== JEQ12_014590 (ATP synthase subunit beta), Ovis aries ==

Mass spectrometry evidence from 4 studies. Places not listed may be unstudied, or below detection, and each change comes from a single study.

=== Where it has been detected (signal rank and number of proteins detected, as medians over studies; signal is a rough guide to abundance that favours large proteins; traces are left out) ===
• liver | #32 of 4800 (1 study)
• lymphatic muscle cells | #25 of 770 (1 study)
• sperm | #52 of 580 (1 study)

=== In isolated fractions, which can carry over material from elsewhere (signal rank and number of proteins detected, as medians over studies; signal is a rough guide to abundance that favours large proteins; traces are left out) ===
• amniotic epithelial cells, culture medium | #270 of 2400 (1 study)
• amniotic epithelial cells, microvesicle-depleted culture medium | #580 of 2100 (1 study)